Title: Os08g0562700 Puromycin-sensitive aminopeptidase in Oryza sativa

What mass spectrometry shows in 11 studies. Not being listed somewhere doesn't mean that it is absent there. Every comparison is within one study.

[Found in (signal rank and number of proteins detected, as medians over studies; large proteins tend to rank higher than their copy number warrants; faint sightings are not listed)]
shoot | no. 210 of 4300 (1 study)
seedling | no. 210 of 4200 (1 study)
shoot (Oryza sativa with Rhizoctonia solani) | no. 230 of 4300 (1 study)
leaf (Oryza sativa with Magnaporthe oryzae) | no. 180 of 2300 (1 study)
leaf | no. 340 of 4500 (8 studies, middle half 190 to 580)
leaf (Oryza sativa with Schizotetranychus oryzae) | no. 300 of 510 (1 study)
seed | no. 1200 of 6000 (1 study)
anther | no. 890 of 1700 (1 study)

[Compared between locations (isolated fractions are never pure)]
seed vs leaf, in Oryza sativa: 2× lower (n=3)